Canis lupus EFNB1 – Ephrin B1

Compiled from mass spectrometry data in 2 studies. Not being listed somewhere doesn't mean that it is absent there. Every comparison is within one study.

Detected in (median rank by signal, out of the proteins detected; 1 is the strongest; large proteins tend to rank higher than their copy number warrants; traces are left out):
• cerebrospinal fluid | #660 of 1000 (1 study)

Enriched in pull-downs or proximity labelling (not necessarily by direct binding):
• Pals1-APEX2-EGFP with H2O2 (0 min) vs no-peroxide control — streptavidin pull-downs of APEX2 proximity-labelled proteins from MDCK-II cells — quantified only in Pals1 0 min (n=3)
• Pals1-APEX2-EGFP (0 min) vs NES-APEX2 control — streptavidin pull-downs of APEX2 proximity-labelled proteins from MDCK-II cells — 3.8× (n=4)